Os03g0307400 (Os03g0307400 protein), Oryza sativa

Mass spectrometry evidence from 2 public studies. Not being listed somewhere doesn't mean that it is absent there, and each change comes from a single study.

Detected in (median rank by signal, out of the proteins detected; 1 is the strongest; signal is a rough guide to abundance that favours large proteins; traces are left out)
* leaf  #1700 of 7700 (2 studies, 720 to 2700)
* seed  #2100 of 6000 (1 study)

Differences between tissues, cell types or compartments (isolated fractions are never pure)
* seed vs leaf, in Oryza sativa: 3.5x lower (n=3)